**Pseudomonas aeruginosa PA14_67630, Putative small-conductance mechanosensitive channel**

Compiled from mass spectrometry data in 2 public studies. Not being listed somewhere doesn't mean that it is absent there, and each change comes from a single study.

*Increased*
nutrient-replete growth vs 48 h nitrogen starvation [Pseudomonas aeruginosa UCBPP-PA14 cells in MOPS minimal medium]: 4.1x (n=4)
6 h vs 1 h of growth [Pseudomonas aeruginosa PA14 liquid cultures]: 1.8x (n=4)
10 h vs 1 h of growth [Pseudomonas aeruginosa PA14 liquid cultures]: 1.6x (n=4)